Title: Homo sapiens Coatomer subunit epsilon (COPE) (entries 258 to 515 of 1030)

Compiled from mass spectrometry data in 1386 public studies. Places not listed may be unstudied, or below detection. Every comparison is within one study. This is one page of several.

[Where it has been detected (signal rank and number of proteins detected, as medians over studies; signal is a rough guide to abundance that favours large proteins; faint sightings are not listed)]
renal proximal tubular epithelial cells (Homo sapiens with BK polyomavirus); rank 1200 of 7500 (1 study)
DLD-1 cells; rank 920 of 4200 (8 studies, middle half 860 to 1000)
HLE-B3 cells; rank 960 of 4600 (1 study)
DU145 cells; rank 1100 of 6200 (2 studies, 930 to 1300)
T24 cells; rank 940 of 4400 (4 studies, 870 to 1800)
brown adipocytes; rank 790 of 3100 (1 study)
HEK293T cells; rank 1000 of 5300 (45 studies, middle half 880 to 1300)
neural progenitor cells; rank 1100 of 5700 (5 studies, 970 to 1600)
induced neurons; rank 1200 of 6700 (4 studies, 560 to 1600)
intestinal organoid monolayers (Homo sapiens with microbial community); rank 1100 of 6300 (1 study)
pericytes (Homo sapiens with Severe acute respiratory syndrome coronavirus 2); rank 1200 of 6500 (1 study)
HT-1080 cells; rank 970 of 4600 (4 studies, 630 to 1200)
peripheral blood leukocytes; rank 910 of 4100 (1 study)
cancer cell lines; rank 1200 of 6900 (2 studies, 770 to 1600)
A549 cells; rank 1100 of 6200 (29 studies, middle half 930 to 1500)
pancreatic β-like cell spheroids; rank 700 of 2400 (1 study)
pancreatic islets; rank 990 of 4700 (3 studies, 940 to 2400)
tumor-associated macrophages; rank 990 of 4700 (2 studies, 890 to 1100)
colon; rank 960 of 4400 (7 studies, 880 to 2500)
iPSC-derived cardiomyocyte differentiation culture; rank 960 of 4400 (1 study)
OPM-2 cells; rank 1300 of 8100 (1 study)
cardiac fibroblasts; rank 820 of 3200 (2 studies, 450 to 1200)
22Rv1 cells; rank 1000 of 5100 (8 studies, middle half 890 to 1300)
HSB-2 cells; rank 840 of 3300 (1 study)
memory T cells; rank 1100 of 5500 (1 study)
OCI-AML2 cells; rank 1100 of 5200 (2 studies, 780 to 1300)
A549-ACE2 cells (Homo sapiens with Severe acute respiratory syndrome coronavirus 2); rank 1100 of 5700 (3 studies, 1100 to 1800)
pelvis bone marrow; rank 1100 of 5500 (1 study)
lymphoma cell lines; rank 1400 of 9100 (1 study)
skin tumor; rank 1200 of 6500 (1 study)
adrenal gland; rank 1200 of 6300 (3 studies, 1100 to 2000)
patient-derived glioblastoma cells; rank 940 of 4100 (1 study)
HepG2 cells; rank 1100 of 5800 (21 studies, middle half 810 to 1500)
embryonic stem cells; rank 1200 of 7100 (6 studies, 1100 to 3000)
OCI-AML3 cells; rank 970 of 4300 (3 studies, 960 to 1000)
WM-266-4 cells; rank 730 of 2500 (1 study)
iPSC-derived neurons; rank 1200 of 6800 (6 studies, 750 to 2600)
trophoblast stem cells; rank 1100 of 5200 (2 studies, 1000 to 1100)
T cells; rank 910 of 3700 (5 studies, 730 to 1800)
granulosa cells; rank 940 of 4000 (4 studies, 680 to 1100)
tonsil; rank 1100 of 5000 (1 study)
MDA-MB-468 cells; rank 1100 of 5600 (5 studies, 790 to 1800)
2102Ep cells; rank 850 of 3200 (1 study)
SiHa cells (Homo sapiens with Human papillomavirus type 16); rank 940 of 3900 (1 study)
glioma stem cells; rank 1300 of 7000 (3 studies, 1100 to 1600)
thymus; rank 830 of 3100 (1 study)
OVCAR-8 cells; rank 1200 of 6000 (3 studies, 920 to 2100)
A549-ACE2 cells; rank 1100 of 5700 (3 studies, 1000 to 1900)
A431 cells; rank 1200 of 6200 (4 studies, 780 to 3000)
amniotic fluid cells; rank 790 of 2700 (1 study)
A549 cells (Homo sapiens with Human adenovirus C serotype 5); rank 1100 of 5600 (1 study)
ALL-SIL cells; rank 870 of 3300 (1 study)
SK-MEL-239 cells; rank 1000 of 4700 (1 study)
THP-1 cells; rank 1000 of 4400 (19 studies, middle half 790 to 1200)
renal proximal tubular epithelial cells; rank 1300 of 7500 (1 study)
HEL92.1.7 cells; rank 1200 of 5800 (1 study)
menstrual blood-derived mesenchymal stem cells; rank 540 of 1300 (1 study)
MV4-11 cells; rank 1200 of 6300 (6 studies, 590 to 1500)
Panc-1 cells; rank 1100 of 5600 (8 studies, middle half 900 to 1400)
RPTEC/TERT1 cells; rank 880 of 3300 (2 studies, 820 to 940)
SW48 cells; rank 890 of 3400 (1 study)
C-28/I2 cells; rank 950 of 3800 (1 study)
KMS-34 cells; rank 1000 of 4700 (1 study)
SK-N-SH cells; rank 880 of 3300 (1 study)
gastric cancer cell lines; rank 1300 of 7500 (1 study)
mammary epithelial and breast cancer cell lines; rank 1000 of 4300 (1 study)
BT12 cells; rank 740 of 2400 (1 study)
CD34+ hematopoietic stem/progenitor cells; rank 1300 of 7000 (1 study)
UT-7 cells; rank 1200 of 5900 (1 study)
Jurkat cells; rank 1200 of 5900 (18 studies, middle half 780 to 1700)
LS174T cells; rank 1100 of 4700 (2 studies, 990 to 1100)
low-density neutrophils; rank 880 of 3200 (1 study)
1411H cells; rank 710 of 2100 (1 study)
naive T cells; rank 1100 of 5400 (1 study)
CCRF-CEM cells; rank 940 of 3600 (1 study)
NB4 cells; rank 1100 of 4900 (2 studies, 850 to 1300)
MCF-7 cells; rank 1000 of 4200 (35 studies, middle half 680 to 1300)
PNT1A cells; rank 1100 of 5300 (1 study)
OCI-AML5 cells; rank 1200 of 5900 (1 study)
colon mucosa; rank 960 of 3700 (4 studies, 640 to 1300)
activated CD4+ T cells; rank 920 of 3400 (1 study)
SET-2 cells; rank 1200 of 5900 (1 study)
bone marrow plasma cells; rank 1100 of 4900 (2 studies, 650 to 1600)
Huh7 cells (Homo sapiens with SARS coronavirus); rank 1300 of 6500 (1 study)
MOLT-16 cells; rank 920 of 3400 (1 study)
RS4;11 cells; rank 1200 of 5800 (1 study)
hepatocytes; rank 940 of 3500 (7 studies, 760 to 1500)
kidney organoids; rank 980 of 3800 (2 studies, 470 to 1500)
acute myeloid leukemia cells; rank 1000 of 4300 (1 study)
ME-1 cells; rank 1200 of 5800 (1 study)
bile duct; rank 1100 of 4600 (1 study)
Patu-T cells; rank 830 of 2800 (1 study)
PSN1 cells; rank 1500 of 8900 (1 study)
SU-DIPGXIII cells; rank 820 of 2600 (1 study)
NUGC cells; rank 760 of 2200 (1 study)
paraganglioma; rank 940 of 3500 (1 study)
WM239A cells; rank 1400 of 7200 (1 study)
SeAx cells; rank 940 of 3500 (1 study)
SUM159PT cells; rank 1200 of 5600 (6 studies, 600 to 2100)
SUIT-2.028 cells; rank 670 of 1700 (1 study)
Caco-2 cells (Homo sapiens with Severe acute respiratory syndrome coronavirus 2); rank 1100 of 5100 (4 studies, 950 to 1300)
JSQ-3 cells; rank 920 of 3300 (1 study)
RCC4 cells; rank 1300 of 6300 (1 study)
CHLA-266 cells; rank 840 of 2700 (1 study)
HCT116 cells; rank 1200 of 5100 (34 studies, middle half 950 to 1400)
PEER cells; rank 940 of 3400 (1 study)
alveolar type 2 epithelial cells; rank 820 of 2600 (1 study)
P12-ICHIKAWA cells; rank 930 of 3300 (1 study)
VCaP cells; rank 1300 of 6300 (2 studies, 1000 to 1500)
bone marrow-derived mesenchymal stromal cells; rank 410 of 650 (1 study)
LP-1 cells; rank 1500 of 8100 (1 study)
ML-2 cells; rank 1200 of 5800 (1 study)
pancreatic tumor; rank 1200 of 5100 (4 studies, 700 to 1600)
DKFZ-BT66 cells; rank 1200 of 5700 (1 study)
MIA PaCa-2 cells; rank 1200 of 5100 (13 studies, middle half 910 to 1500)
iPSC-derived podocytes; rank 950 of 3400 (1 study)
SIG-M5 cells; rank 1200 of 5800 (1 study)
gingival fibroblasts (Homo sapiens with Human alphaherpesvirus 1); rank 1200 of 5200 (1 study)
keratinocytes; rank 1000 of 4100 (6 studies, 320 to 1600)
cartilage chondrocytes; rank 900 of 3100 (1 study)
bone marrow stromal cells; rank 860 of 2800 (2 studies, 470 to 1300)
naive pluripotent stem cells; rank 1100 of 4300 (1 study)
platelets; rank 960 of 3500 (5 studies, 670 to 2000)
HSMM-C3 cells; rank 1000 of 4100 (1 study)
adipocytes; rank 1000 of 3700 (2 studies, 710 to 1300)
JeKo-1 cells; rank 1200 of 5500 (1 study)
SUP-T1 cells; rank 850 of 2700 (2 studies, 840 to 860)
myospheres; rank 810 of 2500 (1 study)
bone marrow stromal stem cells; rank 1000 of 3700 (1 study)
D283 Med cells; rank 1600 of 9600 (1 study)
liver; rank 1100 of 4700 (20 studies, middle half 950 to 1500)
colorectal tumor; rank 1000 of 4000 (5 studies, 660 to 1600)
liver microtissues; rank 600 of 1300 (1 study)
podocytes; rank 810 of 2400 (1 study)
C3A cells; rank 970 of 3400 (1 study)
EBC-1 cells; rank 1200 of 5000 (2 studies, 820 to 1500)
CD4+CCR6+ T cells; rank 1200 of 5000 (1 study)
SK-HEP-1 cells; rank 1000 of 3600 (1 study)
H4 neuroglioma cells; rank 970 of 3500 (1 study)
HFFF-TERT fibroblasts (Homo sapiens with Vaccinia virus); rank 1400 of 6900 (2 studies, 1100 to 1600)
Huh7 xenograft tumor (Homo sapiens with Mus musculus); rank 1100 of 4400 (1 study)
BT-20 cells; rank 1300 of 6000 (2 studies, 510 to 2100)
prostate; rank 840 of 2500 (3 studies, 590 to 1100)
stem cell-derived cardiomyocyte aggregates; rank 1000 of 4000 (1 study)
HFFF-TERT fibroblasts; rank 1400 of 6900 (2 studies, 1000 to 1700)
NCI-H838 cells; rank 940 of 3100 (1 study)
SH-SY5Y cells; rank 1400 of 7100 (15 studies, middle half 1000 to 1600)
prostate cancer cells; rank 1400 of 7100 (3 studies, 460 to 1800)
SK-N-BE(2) cells; rank 1400 of 6600 (2 studies, 990 to 1700)
Hs 766T cells; rank 820 of 2400 (2 studies, 760 to 870)
MDA-MB-231 cells; rank 1100 of 4500 (37 studies, middle half 890 to 1700)
HPAF-II cells; rank 870 of 2700 (3 studies, 600 to 1700)
LNCaP AI cells; rank 1400 of 6700 (1 study)
PLB-985 cells; rank 1300 of 5900 (1 study)
MO3.13 cells; rank 750 of 2000 (3 studies, 460 to 1100)
pluripotent stem cell-derived neurons; rank 1100 of 4100 (1 study)
U2OS cells; rank 1200 of 5000 (19 studies, middle half 930 to 1800)
endometrium; rank 1100 of 4000 (1 study)
BxPC-3 cells; rank 980 of 3300 (3 studies, 960 to 1000)
Hep3B2.1-7 cells; rank 1400 of 6600 (1 study)
microglia; rank 1500 of 7200 (1 study)
SCC-25 cells; rank 970 of 3300 (1 study)
K562 cells; rank 1300 of 5900 (23 studies, middle half 1100 to 1700)
HEK293 cells; rank 1200 of 5300 (52 studies, middle half 960 to 1600)
pancreatic ductal adenocarcinoma xenograft (Homo sapiens with Mus musculus); rank 910 of 2800 (1 study)
cardiac microtissue; rank 990 of 3300 (1 study)
retinal pigment epithelium; rank 1400 of 7100 (1 study)
endothelial colony forming cells; rank 1600 of 8300 (1 study)
rectal cancer; rank 1100 of 4000 (1 study)
aortic endothelial cells; rank 1400 of 6100 (2 studies, 1100 to 1600)
SK-BR-3 cells; rank 1300 of 5600 (3 studies, 1200 to 1800)
THP-1 macrophages (Homo sapiens with Vaccinia virus); rank 1500 of 7200 (1 study)
dermal interstitial fluid; rank 620 of 1300 (1 study)
iPSC-derived microglia; rank 1200 of 4800 (4 studies, 920 to 3200)
OKF6/TERT1 cells; rank 1100 of 4100 (1 study)
induced regulatory T cells; rank 1000 of 3500 (1 study)
Calu-3 cells (Homo sapiens with Severe acute respiratory syndrome coronavirus 2); rank 1500 of 7400 (4 studies, 980 to 2200)
DKFZ-BT40 cells; rank 1300 of 5600 (1 study)
AGS cells; rank 1300 of 5300 (3 studies, 1200 to 1800)
medulloblastoma; rank 1500 of 7700 (2 studies, 1200 to 1800)
CFPAC-1 cells; rank 820 of 2200 (2 studies, 690 to 950)
SK-MEL-28 cells; rank 1500 of 7000 (2 studies, 1400 to 1600)
dermal microvascular endothelial cells; rank 1400 of 6700 (2 studies)
JHOC-5 cells; rank 1500 of 6900 (2 studies, 800 to 2100)
urothelial cells (Homo sapiens with BK polyomavirus); rank 1500 of 7500 (1 study)
GP2d cells; rank 1400 of 6200 (1 study)
hepatocyte-like cells; rank 1000 of 3300 (1 study)
AC16 cells (Homo sapiens with Severe acute respiratory syndrome coronavirus 2); rank 1200 of 4400 (1 study)
bronchoalveolar lavage fluid; rank 1000 of 3200 (2 studies, 970 to 1000)
KG-1 cells; rank 1400 of 6000 (1 study)
bone marrow; rank 1100 of 3800 (2 studies, 990 to 1200)
HEL cells; rank 1300 of 5500 (1 study)
SQ20B cells; rank 1000 of 3200 (1 study)
fibroblasts (Homo sapiens with Murine respirovirus); rank 1500 of 7300 (1 study)
AML blasts; rank 1400 of 5800 (2 studies, 820 to 1900)
BeWo b30 cells; rank 1100 of 4000 (1 study)
MKN cells; rank 850 of 2200 (1 study)
colorectal cancer organoids; rank 1200 of 4600 (4 studies, 620 to 2600)
meningioma; rank 720 of 1600 (2 studies, 670 to 780)
HT-29 cells; rank 1500 of 7100 (6 studies, 930 to 2400)
LS1034 cells; rank 1600 of 7900 (1 study)
carotid atherosclerotic plaque; rank 1200 of 4400 (1 study)
pancreatic tumor stroma; rank 800 of 1900 (1 study)
brainstem organoids; rank 1000 of 3000 (1 study)
SW1990 cells; rank 1500 of 7000 (1 study)
TEX cells; rank 1500 of 6800 (1 study)
Capan-2 cells; rank 900 of 2400 (3 studies, 760 to 1500)
Ewing sarcoma cells; rank 1600 of 7300 (1 study)
Merkel cell carcinoma xenograft tumor (Homo sapiens with Mus musculus); rank 1900 of 11000 (1 study)
NALM-6 cells; rank 1700 of 8100 (1 study)
HGEK-16 gingival keratinocytes (Homo sapiens with Aggregatibacter aphrophilus with Aggregatibacter actinomycetemcomitans); rank 1100 of 3300 (1 study)
AML cells; rank 1400 of 5800 (4 studies, 1300 to 1500)
ACH-3P cells; rank 940 of 2600 (1 study)
BT-549 cells; rank 1400 of 5900 (4 studies, 1100 to 2800)
Expi293F cells; rank 1100 of 3400 (1 study)
colon organoids; rank 1100 of 3300 (3 studies, 980 to 1300)
SUIT-2 cells; rank 890 of 2300 (2 studies, 800 to 980)
placenta; rank 750 of 1600 (3 studies, 740 to 1000)
UPMM2 cells; rank 1000 of 3000 (1 study)
SK-N-SH cells (Homo sapiens with Severe acute respiratory syndrome coronavirus 2); rank 1300 of 4600 (1 study)
CuFi-5 cells; rank 1100 of 3700 (1 study)
MNT-1 cells; rank 1400 of 5800 (2 studies, 1300 to 1600)
KG-1a cells; rank 1400 of 6000 (1 study)
HK-2 cells (Homo sapiens with Severe acute respiratory syndrome coronavirus 2); rank 1200 of 4300 (1 study)
umbilical cord blood; rank 880 of 2200 (1 study)
urinary bladder; rank 1300 of 4600 (1 study)
monocyte-derived dendritic cells; rank 870 of 2100 (1 study)
CD4+ CAR-T cells; rank 1300 of 5100 (1 study)
HGEK-16 gingival keratinocytes (Homo sapiens with Aggregatibacter actinomycetemcomitans); rank 1100 of 3300 (1 study)
H1688 cells; rank 880 of 2200 (1 study)
cortical organoids; rank 1300 of 4900 (4 studies, 1100 to 2300)
HGEK-16 gingival keratinocytes (Homo sapiens with Aggregatibacter aphrophilus); rank 1100 of 3300 (1 study)
Huh7 cells (Homo sapiens with MERS coronavirus); rank 1600 of 6900 (1 study)
upper respiratory tract swabs (Homo sapiens with Severe acute respiratory syndrome coronavirus 2); rank 660 of 1200 (1 study)
iPSC-derived midbrain dopaminergic neurons; rank 1600 of 6800 (2 studies, 1000 to 2100)
iPSC-derived cardiomyocytes; rank 1300 of 4600 (8 studies, middle half 1100 to 1400)
RH36 cells; rank 1300 of 4300 (1 study)
RC-K8 cells; rank 1700 of 7800 (1 study)
MCF10A cells; rank 1100 of 3400 (9 studies, middle half 990 to 1500)
SNU-C5 cells (Homo sapiens with Escherichia coli); rank 1800 of 9100 (1 study)
urothelial cells; rank 1700 of 7500 (1 study)
KM12 cells; rank 1400 of 5500 (2 studies, 840 to 2000)
UPMM3 cells; rank 1100 of 3200 (1 study)
urothelial tumor cells; rank 1200 of 3700 (1 study)
HFFF2 cells; rank 1600 of 6700 (1 study)
hCMEC/D3 cells; rank 1400 of 5500 (2 studies, 860 to 2000)
UM-UC-3 cells; rank 1300 of 4100 (2 studies, 1200 to 1300)
H441 cells; rank 1700 of 7600 (3 studies, 1600 to 1800)
143B cells; rank 1300 of 4500 (1 study)
iPSC-derived cardiac cells; rank 1600 of 6800 (1 study)
peripheral blood mononuclear cells; rank 1500 of 6100 (4 studies, 820 to 2300)
CD8+ T cell clones; rank 1000 of 2800 (1 study)
HPDE cells; rank 990 of 2500 (1 study)
THP-1 cells (Homo sapiens with Mycobacterium marinum); rank 1100 of 3100 (1 study)
HEK293A cells; rank 1300 of 4400 (1 study)
WaGa cells (Homo sapiens with Merkel cell polyomavirus); rank 1300 of 4200 (1 study)
Calu-3 cells; rank 1700 of 7400 (2 studies, 1000 to 2400)
dentate gyrus; rank 1400 of 4900 (1 study)